Bacteroides thetaiotaomicron Nicotinate phosphoribosyltransferase (NAPRTase) (EC 6.3.4.21) (pncB)

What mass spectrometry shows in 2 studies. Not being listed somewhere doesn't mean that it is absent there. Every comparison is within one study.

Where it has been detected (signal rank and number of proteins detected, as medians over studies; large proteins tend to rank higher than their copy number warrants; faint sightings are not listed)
cultured cells | rank 1100 of 1900 (1 study)

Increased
BT1221 (G6PDH) deletion vs wild type, in whole cells of Bacteroides thetaiotaomicron VPI-5482: 3x (n=6)
rokA (glucokinase) deletion vs wild type, in whole cells of Bacteroides thetaiotaomicron VPI-5482: 2.4x (n=5)
rokA deletion in ppGpp0 background vs ppGpp0 alone, in whole cells of Bacteroides thetaiotaomicron VPI-5482: 2.3x (n=6)